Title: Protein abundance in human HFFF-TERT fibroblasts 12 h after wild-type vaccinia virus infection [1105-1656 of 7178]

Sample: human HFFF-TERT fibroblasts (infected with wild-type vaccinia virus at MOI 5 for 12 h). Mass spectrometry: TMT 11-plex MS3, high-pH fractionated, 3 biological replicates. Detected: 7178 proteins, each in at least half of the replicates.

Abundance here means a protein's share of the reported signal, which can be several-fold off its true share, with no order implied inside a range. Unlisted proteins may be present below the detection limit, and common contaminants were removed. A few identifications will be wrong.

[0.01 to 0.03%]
* ABCC1 Multidrug resistance-associated protein 1
* ABR Active breakpoint cluster region-related protein
* ACACA Acetyl-CoA carboxylase 1
* ACAD9 Complex I assembly factor ACAD9, mitochondrial
* ACAP2 Arf-GAP with coiled-coil, ANK repeat and PH domain-containing protein 2
* ACOX1 Peroxisomal acyl-coenzyme A oxidase 1
* ACSL4 Long-chain-fatty-acid--CoA ligase 4
* ACTR1A Alpha-centractin
* ACTR1B Beta-centractin
* ADD1 Alpha-adducin
* ADK Adenosine kinase
* ADRM1 Proteasomal ubiquitin receptor ADRM1
* ADSL Adenylosuccinate lyase
* ADSS2 Adenylosuccinate synthetase isozyme 2
* AFDN Afadin
* AFG2A ATPase family gene 2 protein homolog A
* AFG3L2 Mitochondrial inner membrane m-AAA protease component AFG3L2
* AHSA1 Activator of 90 kDa heat shock protein ATPase homolog 1
* AIMP2 Aminoacyl tRNA synthase complex-interacting multifunctional protein 2
* AK1 Adenylate kinase isoenzyme 1
* AKAP12 A-kinase anchor protein 12
* ALDH4A1 Delta-1-pyrroline-5-carboxylate dehydrogenase, mitochondrial
* ALDOC Fructose-bisphosphate aldolase C
* ALYREF THO complex subunit 4
* ANKFY1 Rabankyrin-5
* AP1B1 AP-1 complex subunit beta-1
* AP1M1 AP-1 complex subunit mu-1
* APEH Acylamino-acid-releasing enzyme
* APEX1 DNA repair nuclease/redox regulator APEX1
* API5 Apoptosis inhibitor 5
* AQR RNA helicase aquarius
* ARFIP1 Arfaptin-1
* ARHGAP17 Rho GTPase-activating protein 17
* ARHGAP5 Rho GTPase-activating protein 5
* ARHGEF1 Rho guanine nucleotide exchange factor 1
* ARHGEF17 Rho guanine nucleotide exchange factor 17
* ARHGEF7 Rho guanine nucleotide exchange factor 7
* ARID1A AT-rich interactive domain-containing protein 1A
* ARIH1 E3 ubiquitin-protein ligase ARIH1
* ARMCX3 Armadillo repeat-containing X-linked protein 3
* ARPC1A Actin-related protein 2/3 complex subunit 1A
* ASL Argininosuccinate lyase
* ATP5PF ATP synthase peripheral stalk subunit F6, mitochondrial
* ATP5PO ATP synthase peripheral stalk subunit OSCP, mitochondrial
* ATP6V1E1 V-type proton ATPase subunit E 1
* BAG2 BAG family molecular chaperone regulator 2
* BANF1 Barrier-to-autointegration factor
* BCAP29 B-cell receptor-associated protein 29
* BCAR1 Breast cancer anti-estrogen resistance protein 1
* BICD2 Protein bicaudal D homolog 2
* BIN1 Myc box-dependent-interacting protein 1
* BIRC6 Dual E2 ubiquitin-conjugating enzyme/E3 ubiquitin-protein ligase BIRC6
* BPTF Nucleosome-remodeling factor subunit BPTF
* BUB3 Mitotic checkpoint protein BUB3
* BZW2 eIF5-mimic protein 1
* CAB39 Calcium-binding protein 39
* CAMK2D Calcium/calmodulin-dependent protein kinase type II subunit delta
* CAMSAP2 Calmodulin-regulated spectrin-associated protein 2
* CAPG Macrophage-capping protein
* CAPNS1 Calpain small subunit 1
* CAPRIN1 Caprin-1
* CAPZA1 F-actin-capping protein subunit alpha-1
* CARM1 Histone-arginine methyltransferase CARM1
* CAT Catalase
* CBS Cystathionine beta-synthase
* CBX1 Chromobox protein homolog 1
* CBX5 Chromobox protein homolog 5
* CC2D1A Coiled-coil and C2 domain-containing protein 1A
* CCDC6 Coiled-coil domain-containing protein 6
* CCDC93 Coiled-coil domain-containing protein 93
* CDC27 Cell division cycle protein 27 homolog
* CDC42 Cell division control protein 42 homolog
* CDC42BPB Serine/threonine-protein kinase MRCK beta
* CDC73 Parafibromin
* CDK11B Cyclin-dependent kinase 11B
* CDKN2AIP CDKN2A-interacting protein
* CDV3 Protein CDV3 homolog
* CELF1 CUGBP Elav-like family member 1
* CENPF Centromere protein F
* CHERP Calcium homeostasis endoplasmic reticulum protein
* CHMP1A Charged multivesicular body protein 1a
* CIT Citron Rho-interacting kinase
* CLASP2 CLIP-associating protein 2
* CLIP2 CAP-Gly domain-containing linker protein 2
* CLTA Clathrin light chain A
* CLTB Clathrin light chain B
* CMPK1 UMP-CMP kinase
* CNP 2',3'-cyclic-nucleotide 3'-phosphodiesterase
* COG7 Conserved oligomeric Golgi complex subunit 7
* COL5A2 Collagen alpha-2(V) chain
* COMT Catechol O-methyltransferase
* COPG2 Coatomer subunit gamma-2
* COPS3 COP9 signalosome complex subunit 3
* CORO1B Coronin-1B
* CPD Carboxypeptidase D
* CPOX Oxygen-dependent coproporphyrinogen-III oxidase, mitochondrial
* CPSF6 Cleavage and polyadenylation specificity factor subunit 6
* CRABP2 Cellular retinoic acid-binding protein 2
* CRYZ Quinone oxidoreductase
* CSK Tyrosine-protein kinase CSK
* CSNK2A1 Casein kinase II subunit alpha
* CSRP2 Cysteine and glycine-rich protein 2
* CSTB Cystatin-B
* CTCF Transcriptional repressor CTCF
* CTTNBP2NL CTTNBP2 N-terminal-like protein
* CUL1 Cullin-1
* CUL2 Cullin-2
* CUX1 Homeobox protein cut-like 1
* CYB5R3 NADH-cytochrome b5 reductase 3
* CYFIP1 Cytoplasmic FMR1-interacting protein 1
* CYFIP2 Cytoplasmic FMR1-interacting protein 2
* DAG1 Dystroglycan 1
* DAP Death-associated protein 1
* DDX18 ATP-dependent RNA helicase DDX18
* DDX39A ATP-dependent RNA helicase DDX39A
* DDX42 ATP-dependent RNA helicase DDX42
* DEK Protein DEK
* DENR Density-regulated protein
* DGKA Diacylglycerol kinase alpha
* DHX16 Pre-mRNA-splicing factor ATP-dependent RNA helicase DHX16
* DHX29 ATP-dependent RNA helicase DHX29
* DHX30 ATP-dependent RNA helicase DHX30
* DHX8 ATP-dependent RNA helicase DHX8
* DIDO1 Death-inducer obliterator 1
* DIS3L2 DIS3-like exonuclease 2
* DKC1 H/ACA ribonucleoprotein complex subunit DKC1
* DLAT Dihydrolipoyllysine-residue acetyltransferase component of pyruvate dehydrogenase complex, mitochondrial
* DLST Dihydrolipoyllysine-residue succinyltransferase component of 2-oxoglutarate dehydrogenase complex, mitochondrial
* DNAJA1 DnaJ homolog subfamily A member 1
* DNAJB1 DnaJ homolog subfamily B member 1
* DNAJB11 DnaJ homolog subfamily B member 11
* DNAJB4 DnaJ homolog subfamily B member 4
* DNAJC10 DnaJ homolog subfamily C member 10
* DNM2 Dynamin-2
* DNMBP Dynamin-binding protein
* DNTTIP2 Deoxynucleotidyltransferase terminal-interacting protein 2
* DOCK5 Dedicator of cytokinesis protein 5
* DPP9 Dipeptidyl peptidase 9
* DRG2 Developmentally-regulated GTP-binding protein 2
* ECHS1 Enoyl-CoA hydratase, mitochondrial
* EDF1 Endothelial differentiation-related factor 1
* EFHD2 EF-hand domain-containing protein D2
* EFL1 Elongation factor-like GTPase 1
* EHBP1L1 EH domain-binding protein 1-like protein 1
* EHD4 EH domain-containing protein 4
* EIF2B3 Translation initiation factor eIF2B subunit gamma
* EIF3H Eukaryotic translation initiation factor 3 subunit H
* EIF3M Eukaryotic translation initiation factor 3 subunit M
* EIF4H Eukaryotic translation initiation factor 4H
* ELAVL1 ELAV-like protein 1
* ELMO2 Engulfment and cell motility protein 2
* EMC1 ER membrane protein complex subunit 1
* EMD Emerin
* EMILIN1 EMILIN-1
* ENO2 Gamma-enolase
* ENPP1 Ectonucleotide pyrophosphatase/phosphodiesterase family member 1
* EPPK1 Epiplakin
* ERLEC1 Endoplasmic reticulum lectin 1
* ERLIN1 Erlin-1
* ETFA Electron transfer flavoprotein subunit alpha, mitochondrial
* EWSR1 RNA-binding protein EWS
* EXOC1 Exocyst complex component 1
* EXOC2 Exocyst complex component 2
* EXOC4 Exocyst complex component 4
* EXOC5 Exocyst complex component 5
* FABP5 Fatty acid-binding protein 5
* FAM114A2 Protein FAM114A2
* FBLIM1 Filamin-binding LIM protein 1
* FBLN1 Fibulin-1
* FBLN2 Fibulin-2
* FDPS Farnesyl pyrophosphate synthase
* FKBP3 Peptidyl-prolyl cis-trans isomerase FKBP3
* FKBP7 Peptidyl-prolyl cis-trans isomerase FKBP7
* FLOT1 Flotillin-1
* FLOT2 Flotillin-2
* FNBP1 Formin-binding protein 1
* FXR2 RNA-binding protein FXR2
* FYCO1 FYVE and coiled-coil domain-containing protein 1
* G3BP2 Ras GTPase-activating protein-binding protein 2
* GAK Cyclin-G-associated kinase
* GBA1 Lysosomal acid glucosylceramidase
* GBF1 Golgi-specific brefeldin A-resistance guanine nucleotide exchange factor 1
* GFM1 Elongation factor G, mitochondrial
* GLO1 Lactoylglutathione lyase
* GLRX3 Glutaredoxin-3
* GMPR2 GMP reductase 2
* GNL2 Nucleolar GTP-binding protein 2
* GOLGA5 Golgin subfamily A member 5
* GOT1 Aspartate aminotransferase, cytoplasmic
* GPD2 Glycerol-3-phosphate dehydrogenase, mitochondrial
* GPHN Gephyrin
* GPX8 Probable glutathione peroxidase 8
* GREM1 Gremlin-1
* GRIPAP1 GRIP1-associated protein 1
* GSTM1 Glutathione S-transferase Mu 1
* GTF2F2 General transcription factor IIF subunit 2
* GTF3C1 General transcription factor 3C polypeptide 1
* GTPBP4 GTP-binding protein 4
* H2AC18 Histone H2A type 2-A
* H2BC20P Putative histone H2B type 2-C
* HADH Hydroxyacyl-coenzyme A dehydrogenase, mitochondrial
* HIP1 Huntingtin-interacting protein 1
* HLA-A HLA class I histocompatibility antigen, A alpha chain
* HM13 Signal peptide peptidase
* HMGA1 High mobility group protein HMG-I/HMG-Y
* HNRNPH3 Heterogeneous nuclear ribonucleoprotein H3
* HPCAL1 Hippocalcin-like protein 1
* HSD17B10 3-hydroxyacyl-CoA dehydrogenase type-2
* HSD17B12 Very-long-chain 3-oxoacyl-CoA reductase
* HSPA6 Heat shock 70 kDa protein 6
* IARS2 Isoleucine--tRNA ligase, mitochondrial
* IDE Insulin-degrading enzyme
* IDH3A Isocitrate dehydrogenase [NAD] subunit alpha, mitochondrial
* IGFBP7 Insulin-like growth factor-binding protein 7
* ILVBL 2-hydroxyacyl-CoA lyase 2
* IMPA1 Inositol monophosphatase 1
* INF2 Inverted formin-2
* INPPL1 Phosphatidylinositol 3,4,5-trisphosphate 5-phosphatase 2
* IPO9 Importin-9
* IREB2 Iron-responsive element-binding protein 2
* IST1 IST1 homolog
* ITGA5 Integrin alpha-5
* ITGB3 Integrin beta-3
* ITPR2 Inositol 1,4,5-trisphosphate-gated calcium channel ITPR2
* ITSN1 Intersectin-1
* ITSN2 Intersectin-2
* JCAD Junctional cadherin 5-associated protein
* JPT2 Jupiter microtubule associated homolog 2
* KBTB1 Kelch repeat and BTB domain-containing protein A55 from Vaccinia virus
* KDM3B Lysine-specific demethylase 3B
* KIF13A Kinesin-like protein KIF13A
* KIF13B Kinesin-like protein KIF13B
* KIF15 Kinesin-like protein KIF15
* KPNA1 Importin subunit alpha-5
* KPNA3 Importin subunit alpha-4
* LAMA4 Laminin subunit alpha-4
* LAMB2 Laminin subunit beta-2
* LAMP1 Lysosome-associated membrane glycoprotein 1
* LARP7 La-related protein 7
* LGALS3 Galectin-3
* LIMD1 LIM domain-containing protein 1
* LMAN2 Vesicular integral-membrane protein VIP36
* LOXL2 Lysyl oxidase homolog 2
* LTN1 E3 ubiquitin-protein ligase listerin
* LYAR Cell growth-regulating nucleolar protein
* MAD1L1 Mitotic spindle assembly checkpoint protein MAD1
* MAGED2 Melanoma-associated antigen D2
* MAP1S Microtubule-associated protein 1S
* MAP2K3 Dual specificity mitogen-activated protein kinase kinase 3
* MAP4K4 Mitogen-activated protein kinase kinase kinase kinase 4
* MAT2A S-adenosylmethionine synthase isoform type-2
* MBNL1 Muscleblind-like protein 1
* MDC1 Mediator of DNA damage checkpoint protein 1
* ME1 NADP-dependent malic enzyme
* MESD LRP chaperone MESD
* METAP1 Methionine aminopeptidase 1
* METTL3 N(6)-adenosine-methyltransferase catalytic subunit METTL3
* MICAL1 [F-actin]-monooxygenase MICAL1
* MICALL1 MICAL-like protein 1
* MIF Macrophage migration inhibitory factor
* MLEC Malectin
* MON2 Protein MON2 homolog
* MRE11 Double-strand break repair protein MRE11
* MRPL39 Large ribosomal subunit protein mL39
* MSH2 DNA mismatch repair protein Msh2
* MSH6 DNA mismatch repair protein Msh6
* MTAP S-methyl-5'-thioadenosine phosphorylase
* MTHFD2 Bifunctional methylenetetrahydrofolate dehydrogenase/cyclohydrolase, mitochondrial
* MTR Methionine synthase
* MYO1E Unconventional myosin-Ie
* MYPN Myopalladin
* NAA10 N-alpha-acetyltransferase 10
* NAA25 N-alpha-acetyltransferase 25, NatB auxiliary subunit
* NACA Nascent polypeptide-associated complex subunit alpha, muscle-specific form
* NAE1 NEDD8-activating enzyme E1 regulatory subunit
* NAMPT Nicotinamide phosphoribosyltransferase
* NAP1L4 Nucleosome assembly protein 1-like 4
* NAPA Alpha-soluble NSF attachment protein
* NCAPD2 Condensin complex subunit 1
* NCBP1 Nuclear cap-binding protein subunit 1
* NDC80 Kinetochore protein NDC80 homolog
* NEDD8 Ubiquitin-like protein NEDD8
* NEK7 Serine/threonine-protein kinase Nek7
* NEK9 Serine/threonine-protein kinase Nek9
* NFXL1 NF-X1-type zinc finger protein NFXL1
* NHERF1 Na(+)/H(+) exchange regulatory cofactor NHE-RF1
* NIFK MKI67 FHA domain-interacting nucleolar phosphoprotein
* NIPBL Nipped-B-like protein
* NKRF NF-kappa-B-repressing factor
* NLN Neurolysin, mitochondrial
* NMT1 Glycylpeptide N-tetradecanoyltransferase 1
* NOP14 Nucleolar protein 14
* NOP2 28S rRNA (cytosine(4447)-C(5))-methyltransferase
* NPLOC4 Nuclear protein localization protein 4 homolog
* NUCKS1 Nuclear ubiquitous casein and cyclin-dependent kinase substrate 1
* NUDCD1 NudC domain-containing protein 1
* NUDT5 ADP-sugar pyrophosphatase
* NUFIP2 FMR1-interacting protein NUFIP2
* NUP107 Nuclear pore complex protein Nup107
* NUP155 Nuclear pore complex protein Nup155
* NUP50 Nuclear pore complex protein Nup50
* NUP54 Nucleoporin p54
* NUP88 Nuclear pore complex protein Nup88
* NXF1 Nuclear RNA export factor 1
* OAT Ornithine aminotransferase, mitochondrial
* OGA Protein O-GlcNAcase
* OGT UDP-N-acetylglucosamine--peptide N-acetylglucosaminyltransferase 110 kDa subunit
* OPG042 Virion nicking-joining enzyme from Vaccinia virus
* OPG075 Glutaredoxin-1 from Vaccinia virus
* OPG085 Metalloendopeptidase OPG085 from Vaccinia virus
* OPG090 DNA-directed RNA polymerase 7 kDa subunit from Vaccinia virus
* OPG094 Entry-fusion complex protein OPG094 from Vaccinia virus
* OPG099 Entry-fusion complex associated protein OPG095 from Vaccinia virus
* OPG101 Thymidine kinase from Vaccinia virus
* OPG102 Cap-specific mRNA (nucleoside-2'-O-)-methyltransferase from Vaccinia virus
* OPG106 Dual specificity protein phosphatase OPG106 from Vaccinia virus
* OPG112 Late protein OPG112 from Vaccinia virus
* OPG114 Core protein OPG114 from Vaccinia virus
* OPG118 Early transcription factor 70 kDa subunit from Vaccinia virus
* OPG143 Virion membrane protein OPG143 from Vaccinia virus
* OPG156 DNA-directed RNA polymerase 35 kDa subunit from Vaccinia virus
* OPG161 Protein OPG161 from Vaccinia virus
* OPG174 3 beta-hydroxysteroid dehydrogenase/Delta 5-->4-isomerase from Vaccinia virus
* OPG193 Soluble interferon gamma receptor OPG193 from Vaccinia virus
* OSBPL3 Oxysterol-binding protein-related protein 3
* OXCT1 Succinyl-CoA:3-ketoacid coenzyme A transferase 1, mitochondrial
* OXSR1 Serine/threonine-protein kinase OSR1
* P3H3 Prolyl 3-hydroxylase 3
* PAK2 Serine/threonine-protein kinase PAK 2
* PARN Poly(A)-specific ribonuclease PARN
* PBXIP1 Pre-B-cell leukemia transcription factor-interacting protein 1
* PCNP PEST proteolytic signal-containing nuclear protein
* PCYOX1 Prenylcysteine oxidase 1
* PDAP1 28 kDa heat- and acid-stable phosphoprotein
* PDCD5 Programmed cell death protein 5
* PDGFRB Platelet-derived growth factor receptor beta
* PDHA1 Pyruvate dehydrogenase E1 component subunit alpha, somatic form, mitochondrial
* PDIA5 Protein disulfide-isomerase A5
* PDLIM4 PDZ and LIM domain protein 4
* PDXDC1 Pyridoxal-dependent decarboxylase domain-containing protein 1
* PEPD Xaa-Pro dipeptidase
* PES1 Pescadillo homolog
* PFDN2 Prefoldin subunit 2
* PHLDB1 Pleckstrin homology-like domain family B member 1
* PHLDB2 Pleckstrin homology-like domain family B member 2
* PHPT1 14 kDa phosphohistidine phosphatase
* PITPNA Phosphatidylinositol transfer protein alpha isoform
* PML Protein PML
* PNPT1 Polyribonucleotide nucleotidyltransferase 1, mitochondrial
* POGLUT3 Protein O-glucosyltransferase 3
* POLDIP3 Polymerase delta-interacting protein 3
* POLR2B DNA-directed RNA polymerase II subunit RPB2
* POP1 Ribonucleases P/MRP protein subunit POP1
* POR NADPH--cytochrome P450 reductase
* PPFIA1 Liprin-alpha-1
* PPID Peptidyl-prolyl cis-trans isomerase D
* PPIF Peptidyl-prolyl cis-trans isomerase F, mitochondrial
* PPM1G Protein phosphatase 1G
* PPP1R7 Protein phosphatase 1 regulatory subunit 7
* PPP2R5D Serine/threonine-protein phosphatase 2A 56 kDa regulatory subunit delta isoform
* PPP5C Serine/threonine-protein phosphatase 5
* PPP6R3 Serine/threonine-protein phosphatase 6 regulatory subunit 3
* PRKAR2A cAMP-dependent protein kinase type II-alpha regulatory subunit
* PRKCA Protein kinase C alpha type
* PRMT5 Protein arginine N-methyltransferase 5
* PRPF31 U4/U6 small nuclear ribonucleoprotein Prp31
* PRPH Peripherin
* PRRC1 Protein PRRC1
* PRRC2A Protein PRRC2A
* PRRC2B Protein PRRC2B
* PSIP1 PC4 and SFRS1-interacting protein
* PSMA2 Proteasome subunit alpha type-2
* PSMA3 Proteasome subunit alpha type-3
* PSMB1 Proteasome subunit beta type-1
* PSMB5 Proteasome subunit beta type-5
* PSMD4 26S proteasome non-ATPase regulatory subunit 4
* PSMD6 26S proteasome non-ATPase regulatory subunit 6
* PSMD9 26S proteasome non-ATPase regulatory subunit 9
* PSME4 Proteasome activator complex subunit 4
* PSPC1 Paraspeckle component 1
* PTBP3 Polypyrimidine tract-binding protein 3
* PTMA Prothymosin alpha
* PTPN1 Tyrosine-protein phosphatase non-receptor type 1
* PTPN12 Tyrosine-protein phosphatase non-receptor type 12
* PUM1 Pumilio homolog 1
* PURA Transcriptional activator protein Pur-alpha
* PUS7 Pseudouridylate synthase 7 homolog
* RAB11FIP5 Rab11 family-interacting protein 5
* RAB18 Ras-related protein Rab-18
* RAB5C Ras-related protein Rab-5C
* RABEP1 Rab GTPase-binding effector protein 1
* RAD23B UV excision repair protein RAD23 homolog B
* RANBP1 Ran-specific GTPase-activating protein
* RANBP3 Ran-binding protein 3
* RAP1GDS1 Rap1 GTPase-GDP dissociation stimulator 1
* RASA1 Ras GTPase-activating protein 1
* RBBP7 Histone-binding protein RBBP7
* RBM10 RNA-binding protein 10
* RBM17 Splicing factor 45
* RBM26 RNA-binding protein 26
* RBM3 RNA-binding protein 3
* RCC1 Regulator of chromosome condensation
* RCC2 Protein RCC2
* REEP5 Receptor expression-enhancing protein 5
* REXO2 Oligoribonuclease, mitochondrial
* RFC1 Replication factor C subunit 1
* RFTN1 Raftlin
* RHOC Rho-related GTP-binding protein RhoC
* RIPK1 Receptor-interacting serine/threonine-protein kinase 1
* RNF40 E3 ubiquitin-protein ligase BRE1B
* RO60 RNA-binding protein RO60
* RPL22 Large ribosomal subunit protein eL22
* RPL26 Large ribosomal subunit protein uL24
* RPL27A Large ribosomal subunit protein uL15
* RPL29 Large ribosomal subunit protein eL29
* RPLP2 Large ribosomal subunit protein P2
* RPS12 Small ribosomal subunit protein eS12
* RPS15 Small ribosomal subunit protein uS19
* RPS15A Small ribosomal subunit protein uS8
* RPS20 Small ribosomal subunit protein uS10
* RPS25 Small ribosomal subunit protein eS25
* RPS26 Small ribosomal subunit protein eS26
* RPS28 Small ribosomal subunit protein eS28
* RRP12 RRP12-like protein
* RRP9 U3 small nucleolar RNA-interacting protein 2
* RTF1 RNA polymerase-associated protein RTF1 homolog
* RTN4 Reticulon-4
* RUFY1 RUN and FYVE domain-containing protein 1
* SACM1L Phosphatidylinositol-3-phosphatase SAC1
* SAFB2 Scaffold attachment factor B2
* SARM1 NAD(+) hydrolase SARM1
* SASH1 SAM and SH3 domain-containing protein 1
* SCAF11 Protein SCAF11
* SCIN Scinderin
* SCYL1 N-terminal kinase-like protein
* SDHB Succinate dehydrogenase [ubiquinone] iron-sulfur subunit, mitochondrial
* SEC24C Protein transport protein Sec24C
* SEMA3C Semaphorin-3C
* SF3A2 Splicing factor 3A subunit 2
* SGTA Small glutamine-rich tetratricopeptide repeat-containing protein alpha
* SIN3A Paired amphipathic helix protein Sin3a
* SIPA1L1 Signal-induced proliferation-associated 1-like protein 1
* SKP1 S-phase kinase-associated protein 1
* SLC25A1 Tricarboxylate transport protein, mitochondrial
* SMAP Small acidic protein
* SMTN Smoothelin
* SNRPD2 Small nuclear ribonucleoprotein Sm D2
* SNTB2 Beta-2-syntrophin
* SNW1 SNW domain-containing protein 1
* SNX2 Sorting nexin-2
* SNX5 Sorting nexin-5
* SNX9 Sorting nexin-9
* SOD1 Superoxide dismutase [Cu-Zn]
* SPART Spartin
* SPECC1 Cytospin-B
* SPTBN4 Spectrin beta chain, non-erythrocytic 4
* SPTLC2 Serine palmitoyltransferase 2
* SRM Spermidine synthase
* SRSF3 Serine/arginine-rich splicing factor 3
* SRSF4 Serine/arginine-rich splicing factor 4
* SRSF7 Serine/arginine-rich splicing factor 7
* STAM Signal transducing adapter molecule 1
* STK24 Serine/threonine-protein kinase 24
* STMN1 Stathmin
* STOM Stomatin
* STRN Striatin
* STT3B Dolichyl-diphosphooligosaccharide--protein glycosyltransferase subunit STT3B
* STXBP3 Syntaxin-binding protein 3
* STXBP5 Syntaxin-binding protein 5
* SUCLA2 Succinate--CoA ligase [ADP-forming] subunit beta, mitochondrial
* SUGP2 SURP and G-patch domain-containing protein 2
* SUGT1 Protein SGT1 homolog
* SUN2 SUN domain-containing protein 2
* SYMPK Symplekin
* SYNC Syncoilin
* SYNE3 Nesprin-3
* SYNJ2 Synaptojanin-2
* TACC1 Transforming acidic coiled-coil-containing protein 1
* TAF15 TATA-binding protein-associated factor 2N
* TAOK1 Serine/threonine-protein kinase TAO1
* TBC1D23 TBC1 domain family member 23
* TBCA Tubulin-specific chaperone A
* TBCB Tubulin-folding cofactor B
* TCEAL3 Transcription elongation factor A protein-like 3
* TES Testin
* TFG Protein TFG
* TGOLN2 Trans-Golgi network integral membrane protein 2
* THOC1 THO complex subunit 1
* THOP1 Thimet oligopeptidase
* THYN1 Thymocyte nuclear protein 1
* TIMM44 Mitochondrial import inner membrane translocase subunit TIM44
* TJP2 Tight junction protein 2
* TMED10 Transmembrane emp24 domain-containing protein 10
* TMEM263 Transmembrane protein 263
* TMEM43 Transmembrane protein 43
* TNRC6B Trinucleotide repeat-containing gene 6B protein
* TRA2B Transformer-2 protein homolog beta
* TRAPPC8 Trafficking protein particle complex subunit 8
* TRIP12 E3 ubiquitin-protein ligase TRIP12
* TRMT10C tRNA methyltransferase 10 homolog C
* TRMT6 tRNA (adenine(58)-N(1))-methyltransferase non-catalytic subunit TRM6
* TRRAP Transformation/transcription domain-associated protein
* TUBB1 Tubulin beta-1 chain
* TUBB2A Tubulin beta-2A chain
* U2AF2 Splicing factor U2AF 65 kDa subunit
* U2SURP U2 snRNP-associated SURP motif-containing protein
* UBA3 NEDD8-activating enzyme E1 catalytic subunit
* UBA5 Ubiquitin-like modifier-activating enzyme 5
* UBE2V1 Ubiquitin-conjugating enzyme E2 variant 1
* UBE4B Ubiquitin conjugation factor E4 B
* UFL1 E3 UFM1-protein ligase 1
* UMPS Uridine 5'-monophosphate synthase
* UQCRC1 Cytochrome b-c1 complex subunit 1, mitochondrial
* UQCRC2 Cytochrome b-c1 complex subunit 2, mitochondrial
* USP10 Ubiquitin carboxyl-terminal hydrolase 10
* USP15 Ubiquitin carboxyl-terminal hydrolase 15
* USP16 Ubiquitin carboxyl-terminal hydrolase 16
* USP8 Ubiquitin carboxyl-terminal hydrolase 8
* UTP20 Small subunit processome component 20 homolog
* VACWR163 Semaphorin-like protein A39 from Vaccinia virus
* VACWR165 Protein A40 from Vaccinia virus
* VAT1 Synaptic vesicle membrane protein VAT-1 homolog
* VCPIP1 Deubiquitinating protein VCPIP1
* VDAC3 Non-selective voltage-gated ion channel VDAC3
* VPS18 Vacuolar protein sorting-associated protein 18 homolog
* VPS26A Vacuolar protein sorting-associated protein 26A
* VPS45 Vacuolar protein sorting-associated protein 45
* VPS4B Vacuolar protein sorting-associated protein 4B
* VPS53 Vacuolar protein sorting-associated protein 53 homolog
* VWA8 von Willebrand factor A domain-containing protein 8
* WAPL Wings apart-like protein homolog
* WASF2 Actin-binding protein WASF2
* WBP11 WW domain-binding protein 11
* WDHD1 WD repeat and HMG-box DNA-binding protein 1
* WDR11 WD repeat-containing protein 11
* WDR3 WD repeat-containing protein 3
* WDR43 WD repeat-containing protein 43
* WDR5 WD repeat-containing protein 5
* WFS1 Wolframin
* WNK1 Serine/threonine-protein kinase WNK1
* XAB2 Pre-mRNA-splicing factor SYF1
* XPO5 Exportin-5
* YAP1 Transcriptional coactivator YAP1
* ZC3H13 Zinc finger CCCH domain-containing protein 13
* ZC3H14 Zinc finger CCCH domain-containing protein 14
* ZC3H4 Zinc finger CCCH domain-containing protein 4
* ZCCHC8 Zinc finger CCHC domain-containing protein 8
* ZFR Zinc finger RNA-binding protein
* ZMPSTE24 CAAX prenyl protease 1 homolog
* ZNF622 Cytoplasmic 60S subunit biogenesis factor ZNF622
* ZPR1 Zinc finger protein ZPR1
* ZW10 Centromere/kinetochore protein zw10 homolog